Proteasome subunit alpha type (Os02g0634900), Oryza sativa [Q6H852]

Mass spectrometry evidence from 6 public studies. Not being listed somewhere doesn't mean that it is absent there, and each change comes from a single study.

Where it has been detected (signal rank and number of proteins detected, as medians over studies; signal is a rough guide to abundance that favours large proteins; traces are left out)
seed; #460 of 6000 (1 study)
shoot (Oryza sativa with Rhizoctonia solani); #410 of 4300 (1 study)
shoot; #420 of 4300 (1 study)
seedling; #570 of 4200 (1 study)
leaf; #1300 of 7500 (3 studies, 310 to 3900)

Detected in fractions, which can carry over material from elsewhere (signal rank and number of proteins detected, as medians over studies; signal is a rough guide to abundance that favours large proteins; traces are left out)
shoot, extracellular vesicles (Oryza sativa with Rhizoctonia solani); #530 of 3300 (1 study)
mature grain, starch granules; #350 of 1200 (1 study)
shoot, extracellular vesicles; #720 of 3900 (1 study)